# LOC100818152 Phospholipase/carboxylesterase/thioesterase domain-containing protein in Glycine max

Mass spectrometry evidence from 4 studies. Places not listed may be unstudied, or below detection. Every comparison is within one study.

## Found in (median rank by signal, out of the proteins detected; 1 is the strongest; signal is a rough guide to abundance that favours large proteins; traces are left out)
  seed | #1100 of 3500 (1 study)
  leaf | #2300 of 7200 (1 study)
  root | #2100 of 5500 (1 study)
  alternative protein food | #2600 of 4300 (1 study)